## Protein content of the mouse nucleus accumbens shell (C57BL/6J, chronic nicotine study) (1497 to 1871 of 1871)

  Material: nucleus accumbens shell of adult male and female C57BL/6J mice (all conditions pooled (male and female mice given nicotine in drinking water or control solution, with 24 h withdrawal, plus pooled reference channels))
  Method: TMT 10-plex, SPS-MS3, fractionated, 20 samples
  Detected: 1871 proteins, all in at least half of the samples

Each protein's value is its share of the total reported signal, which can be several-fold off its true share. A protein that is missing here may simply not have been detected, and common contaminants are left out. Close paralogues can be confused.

  Ppm1g — 40 ppm
  Clvs1 — 40 ppm
  Brsk1 — 40 ppm
  Tceal3 — 40 ppm
  Cab39 — 40 ppm
  Cars1 — 39 ppm, seen in 10 of 20
  Cntnap1 — 39 ppm
  Cavin1 — 39 ppm
  Eif3b — 39 ppm
  Plaa — 39 ppm
  Sparcl1 — 39 ppm
  Cntnap2 — 39 ppm
  Sec14l2 — 39 ppm
  Ptprd — 39 ppm
  Grm2 — 39 ppm
  Ntrk2/Ntrk3 — 39 ppm, seen in 10 of 20
  Relch — 38 ppm
  Serpinb6 — 38 ppm, seen in 10 of 20
  Glrx — 38 ppm
  Xpo7 — 38 ppm
  Eif1ax/Eif1a — 38 ppm
  Akr7a2 — 38 ppm
  Uba5 — 38 ppm
  Mrpl12 — 38 ppm, seen in 10 of 20
  Eif4e — 38 ppm
  Slc25a10 — 38 ppm
  Fkbp3 — 38 ppm
  Plxnb2 — 38 ppm
  Rps24 — 37 ppm, seen in 10 of 20
  Enpep — 37 ppm, seen in 10 of 20
  Carmil2 — 37 ppm
  Pa2g4 — 37 ppm
  Snph — 37 ppm
  Rgs7bp — 37 ppm
  Drg2 — 37 ppm
  Map2k2 — 37 ppm
  Ddx19a — 37 ppm, seen in 10 of 20
  Mpst — 37 ppm
  Plcxd3 — 37 ppm, seen in 10 of 20
  Msn — 36 ppm, seen in 19 of 20
  Ppp2r5a — 36 ppm
  Cadps2 — 36 ppm, seen in 10 of 20
  Rnf214 — 36 ppm
  Ap2s1 — 36 ppm
  Creld1 — 36 ppm
  Acadm — 36 ppm
  Rps28 — 36 ppm
  Spg7 — 36 ppm
  Snu13 — 36 ppm
  Rab4b — 35 ppm, seen in 10 of 20
  Slc7a14 — 35 ppm
  Ruvbl2 — 35 ppm
  Snx5 — 35 ppm
  Aamdc — 35 ppm
  Carhsp1 — 35 ppm
  Sri — 35 ppm
  Gmppb — 35 ppm, seen in 10 of 20
  Eif3c — 34 ppm
  Sms — 34 ppm
  Pycr3 — 34 ppm
  Trappc3 — 34 ppm
  Rps6ka2 — 34 ppm
  Reep2 — 34 ppm
  Serpina1c/Serpina1a — 34 ppm
  Nans — 34 ppm
  Scrn3 — 33 ppm
  Trim46 — 33 ppm
  Gpsm1 — 33 ppm
  Bola2 — 33 ppm
  Ampd2 — 33 ppm
  Rab3gap1 — 33 ppm
  Ddx3y/D1Pas1/Ddx3x — 33 ppm
  Rp2 — 33 ppm, seen in 19 of 20
  Ggct — 33 ppm, seen in 10 of 20
  Vps45 — 33 ppm
  Macroh2a1 — 33 ppm
  Aldh18a1 — 33 ppm
  Mcts1/Mcts2 — 33 ppm, seen in 19 of 20
  Stag3 — 32 ppm, seen in 10 of 20
  Sh3gl3 — 32 ppm
  Mobp — 32 ppm, seen in 10 of 20
  Necab1 — 32 ppm
  Rheb — 32 ppm, seen in 10 of 20
  Cacna1b — 32 ppm
  Rapgef4 — 32 ppm
  Snrpd3 — 32 ppm
  RTRAF — 31 ppm
  Rab4a — 31 ppm
  Stxbp5 — 31 ppm, seen in 10 of 20
  Rab15 — 31 ppm, seen in 10 of 20
  Gnb4 — 31 ppm
  Pfdn6 — 31 ppm, seen in 10 of 20
  Arhgap26 — 30 ppm
  Lrpap1 — 30 ppm
  Ndel1 — 30 ppm
  Coq9 — 30 ppm, seen in 10 of 20
  Hmox2 — 30 ppm
  Rgs10 — 30 ppm
  Myef2 — 30 ppm
  Ndufab1 — 30 ppm
  Gspt1 — 30 ppm
  Ptpn23 — 30 ppm
  Alyref/Alyref2 — 30 ppm, seen in 10 of 20
  Pde4d/Pde4a — 29 ppm
  Pmm1 — 29 ppm
  Nedd4 — 29 ppm
  Kcnd2 — 29 ppm, seen in 10 of 20
  Sncg — 29 ppm, seen in 10 of 20
  Pitpnm1 — 29 ppm
  Aco1 — 28 ppm
  Magi2 — 28 ppm, seen in 10 of 20
  Rps26 — 28 ppm
  Srgap2 — 28 ppm, seen in 10 of 20
  Ppp1cc — 28 ppm
  Specc1 — 28 ppm, seen in 10 of 20
  Acyp2 — 28 ppm
  Tjp1 — 28 ppm
  Atad1 — 28 ppm
  Arhgef7 — 28 ppm
  Wnk2/Wnk4/Wnk1 — 28 ppm, seen in 10 of 20
  Vps52 — 27 ppm
  Rab5b — 27 ppm
  Kif5b — 27 ppm
  Gsk3a — 27 ppm
  Timm50 — 27 ppm
  Calcoco1 — 27 ppm
  Prpf8 — 27 ppm, seen in 10 of 20
  Tars1 — 27 ppm
  Sdc4 — 27 ppm, seen in 10 of 20
  Rpn2 — 27 ppm
  Timm10 — 27 ppm, seen in 10 of 20
  Ppp1r21 — 27 ppm
  Cdk18/Cdk17/Cdk16 — 27 ppm, seen in 10 of 20
  Acad8 — 27 ppm, seen in 10 of 20
  Ttc9 — 26 ppm
  Asns — 26 ppm
  Tecpr1 — 26 ppm, seen in 10 of 20
  Ppp2r5c — 26 ppm
  Dpp3 — 26 ppm, seen in 19 of 20
  Trnt1 — 26 ppm
  Sik3 — 26 ppm, seen in 14 of 20
  Sult4a1 — 26 ppm
  Stx6 — 26 ppm
  Tnik — 25 ppm
  Tprg1l — 25 ppm
  Por — 25 ppm, seen in 10 of 20
  Asap1 — 25 ppm
  Slc4a3 — 25 ppm, seen in 10 of 20
  Dnajb4 — 25 ppm
  Itsn1 — 25 ppm
  Dbt — 25 ppm
  Ddx6 — 25 ppm
  Dag1 — 25 ppm
  Atxn10 — 25 ppm, seen in 10 of 20
  Rpl19 — 25 ppm, seen in 10 of 20
  Eml2 — 25 ppm
  Lztfl1 — 25 ppm, seen in 10 of 20
  Diras1 — 25 ppm, seen in 10 of 20
  Sh3kbp1 — 24 ppm
  Usp15/Usp4 — 24 ppm
  C1qb — 24 ppm
  Aspa — 24 ppm
  Comt — 24 ppm
  Tmem30a — 24 ppm
  Stoml2 — 24 ppm
  Jcad — 24 ppm
  Guk1 — 23 ppm
  Tnpo1 — 23 ppm
  Vps25 — 23 ppm, seen in 10 of 20
  Lzts3 — 23 ppm
  Gabarapl2 — 23 ppm
  Acadvl — 23 ppm
  Gart — 23 ppm
  Dhdh — 23 ppm
  Acy1 — 23 ppm
  Ppp1r1a — 23 ppm, seen in 10 of 20
  Uba6 — 23 ppm
  Lzts1 — 23 ppm
  Prxl2b — 23 ppm
  Slc12a2 — 23 ppm, seen in 10 of 20
  Map2k6 — 22 ppm, seen in 10 of 20
  Afdn — 22 ppm
  Psma2 — 22 ppm
  Kifbp — 22 ppm
  Puf60 — 22 ppm
  Clip1 — 22 ppm
  Psmd4 — 22 ppm, seen in 10 of 20
  Sh3bgrl — 22 ppm, seen in 10 of 20
  Usp7 — 22 ppm
  Fam98b — 21 ppm, seen in 10 of 20
  Timm8b — 21 ppm, seen in 10 of 20
  Plppr3 — 21 ppm
  Kif3a/Kif4 — 21 ppm, seen in 10 of 20
  Ccar2 — 21 ppm, seen in 19 of 20
  Eif3l — 21 ppm, seen in 10 of 20
  Pex19 — 21 ppm, seen in 10 of 20
  Ubr4 — 21 ppm
  Acad9 — 21 ppm
  Ptprn — 21 ppm
  Rgs14 — 21 ppm
  Cacnb3 — 21 ppm, seen in 10 of 20
  Dcps — 21 ppm
  M6pr — 21 ppm, seen in 10 of 20
  Cdh13 — 21 ppm
  Nlgn3 — 20 ppm, seen in 10 of 20
  Prodh — 20 ppm
  Map3k4 — 20 ppm, seen in 10 of 20
  Pabpn1 — 20 ppm, seen in 10 of 20
  Shfl — 20 ppm, seen in 10 of 20
  Exoc4 — 20 ppm, seen in 10 of 20
  Shroom2 — 20 ppm
  Cep170 — 20 ppm, seen in 10 of 20
  Vars1 — 20 ppm, seen in 10 of 20
  Ndufa11 — 20 ppm, seen in 10 of 20
  Dnajb2 — 20 ppm, seen in 10 of 20
  Cbarp — 20 ppm, seen in 10 of 20
  Btbd17 — 20 ppm, seen in 10 of 20
  Pdpk1 — 19 ppm, seen in 10 of 20
  Vps4a — 19 ppm, seen in 10 of 20
  Vps50 — 19 ppm
  Ciapin1 — 19 ppm
  Wdr47 — 19 ppm
  Stim1 — 19 ppm
  Rpl36 — 18 ppm, seen in 10 of 20
  Tsg101 — 18 ppm, seen in 10 of 20
  Rangap1 — 18 ppm
  Epm2aip1 — 18 ppm
  Nrxn3 — 18 ppm
  Faah — 18 ppm
  Kcnma1 — 18 ppm
  Ubap2l — 18 ppm
  Drd1 — 18 ppm, seen in 10 of 20
  Epn2 — 18 ppm, seen in 10 of 20
  Cd9 — 18 ppm
  Cacna2d2 — 18 ppm
  Nudt21 — 18 ppm, seen in 10 of 20
  Syt7 — 18 ppm, seen in 10 of 20
  Ccdc93 — 18 ppm, seen in 10 of 20
  Ctnnd1 — 18 ppm, seen in 10 of 20
  Fbxo41 — 18 ppm
  Ptpn9 — 17 ppm
  Ociad2 — 17 ppm, seen in 10 of 20
  Eif2s2 — 17 ppm, seen in 10 of 20
  Gpx1 — 17 ppm, seen in 10 of 20
  Serpinb1a — 17 ppm, seen in 10 of 20
  Ahcyl2 — 17 ppm
  Pck2 — 17 ppm
  Ufd1 — 17 ppm
  Nfu1 — 17 ppm, seen in 10 of 20
  Asl — 17 ppm, seen in 10 of 20
  Tmed10 — 17 ppm, seen in 10 of 20
  Gcsh — 17 ppm
  Alg2 — 17 ppm
  Thrap3 — 17 ppm
  Acsf2 — 16 ppm
  Mpi — 16 ppm
  Naxe — 16 ppm, seen in 10 of 20
  Vbp1 — 16 ppm
  Opalin — 16 ppm
  Copb1 — 16 ppm, seen in 10 of 20
  Psmd12 — 16 ppm, seen in 10 of 20
  Ssb — 16 ppm, seen in 10 of 20
  Pgam2 — 15 ppm
  Map7 — 15 ppm, seen in 10 of 20
  Itm2c — 15 ppm
  Tln1 — 15 ppm
  Fah — 15 ppm
  Tmem163 — 15 ppm
  Hnmt — 15 ppm, seen in 10 of 20
  Astn1 — 15 ppm, seen in 19 of 20
  Acaa1a/Acaa1b — 15 ppm
  Tubb6 — 15 ppm
  Ranbp2 — 15 ppm, seen in 10 of 20
  Crkl — 15 ppm
  Sec13 — 15 ppm, seen in 19 of 20
  Pepd — 14 ppm
  Get4 — 14 ppm, seen in 18 of 20
  Hdlbp — 14 ppm, seen in 10 of 20
  Tars3 — 14 ppm
  Mrrf — 14 ppm
  Apeh — 14 ppm
  Pgam5 — 14 ppm, seen in 10 of 20
  Chd4/Chd5 — 14 ppm, seen in 10 of 20
  Slc4a8 — 13 ppm, seen in 10 of 20
  Scn1a — 13 ppm, seen in 10 of 20
  Pygm — 13 ppm
  Farp1 — 13 ppm
  Uap1l1 — 13 ppm, seen in 10 of 20
  Chgb — 13 ppm, seen in 10 of 20
  Micu3 — 13 ppm
  Timm22 — 13 ppm
  Bag6 — 13 ppm
  Cit — 13 ppm, seen in 10 of 20
  Stx7 — 13 ppm
  Thumpd1 — 13 ppm, seen in 10 of 20
  Vps13c — 12 ppm
  Pcyox1 — 12 ppm
  Shank2 — 12 ppm, seen in 10 of 20
  Cpne1 — 12 ppm, seen in 10 of 20
  Gstz1 — 12 ppm, seen in 10 of 20
  Pmpca — 12 ppm
  Slc9a1 — 12 ppm, seen in 10 of 20
  Tacc1 — 12 ppm, seen in 10 of 20
  Lemd3 — 12 ppm, seen in 19 of 20
  Nadk2 — 12 ppm, seen in 10 of 20
  Adss1 — 12 ppm
  Dnmt3b — 11 ppm
  Dtna — 11 ppm, seen in 10 of 20
  Rae1 — 11 ppm
  Acsl3/Acsl4 — 11 ppm
  Uggt1 — 11 ppm, seen in 10 of 20
  Cdc42ep4 — 11 ppm, seen in 10 of 20
  Abca3 — 11 ppm, seen in 10 of 20
  Tnpo2 — 11 ppm, seen in 18 of 20
  Ipo9 — 11 ppm
  Nt5m — 11 ppm, seen in 10 of 20
  Eci2/Eci3 — 11 ppm
  Armt1 — 11 ppm
  Csde1 — 11 ppm, seen in 10 of 20
  Agpat1 — 11 ppm, seen in 12 of 20
  Isca2 — 11 ppm, seen in 10 of 20
  Dhrs4 — 11 ppm, seen in 10 of 20
  Txndc5 — 11 ppm
  Gga3 — 10 ppm
  Rbbp9 — 10 ppm
  Cttnbp2 — 10 ppm, seen in 10 of 20
  Fsd1 — 10 ppm
  Copg2 — 10 ppm
  Sae1 — 10 ppm, seen in 10 of 20
  Atat1 — 10 ppm
  Bcl2l1 — 9.9 ppm, seen in 19 of 20
  Rabl6 — 9.8 ppm, seen in 10 of 20
  Fry — 9.8 ppm, seen in 10 of 20
  Atp6v0c — 9.8 ppm, seen in 19 of 20
  Evl — 9.7 ppm, seen in 10 of 20
  Rab8b — 9.7 ppm
  Rhot1/Rhot2 — 9.6 ppm, seen in 10 of 20
  Ubxn1 — 9.6 ppm
  Lars1 — 9.5 ppm, seen in 10 of 20
  Pcsk2 — 9.5 ppm, seen in 10 of 20
  Stard10 — 9.4 ppm, seen in 10 of 20
  Mms19 — 9.2 ppm
  Serpina3k/Serpina3c/Serpina3n/… — 9.2 ppm
  Hnrnpdl — 8.9 ppm
  Capns1 — 8.8 ppm, seen in 17 of 20
  Kcnj4 — 8.7 ppm, seen in 10 of 20
  Mtrex — 8.6 ppm
  Sart3 — 8.6 ppm, seen in 10 of 20
  Fkbp8 — 8.5 ppm, seen in 10 of 20
  Dst — 8.3 ppm, seen in 10 of 20
  Pcyox1l — 7.9 ppm, seen in 14 of 20
  Prune1 — 7.8 ppm, seen in 10 of 20
  C2cd4c — 7.7 ppm, seen in 18 of 20
  Slc30a3 — 7.5 ppm
  Pcbd1 — 7.3 ppm, seen in 18 of 20
  Smc3 — 7.2 ppm, seen in 12 of 20
  Huwe1 — 7 ppm
  Ralbp1 — 6.9 ppm, seen in 10 of 20
  Ranbp3 — 6.8 ppm, seen in 10 of 20
  Uba3 — 6.3 ppm, seen in 10 of 20
  Aplp1 — 6.2 ppm, seen in 16 of 20
  Smarca2/Smarca4 — 6 ppm
  Iqsec2 — 5.9 ppm
  Arhgef9 — 5.7 ppm, seen in 10 of 20
  Nop56 — 5.7 ppm
  Kifap3 — 5.5 ppm, seen in 10 of 20
  Adsl — 5.2 ppm, seen in 10 of 20
  Stk24 — 4.8 ppm
  Stk39 — 4.7 ppm, seen in 10 of 20
  Syt17 — 4.4 ppm
  Tomm34 — 4 ppm, seen in 10 of 20
  Exoc5 — 2.5 ppm, seen in 18 of 20
  Tom1 — 2.2 ppm, seen in 18 of 20
  Rnf14 — 2 ppm, seen in 10 of 20
  Sf1 — 1.6 ppm, seen in 10 of 20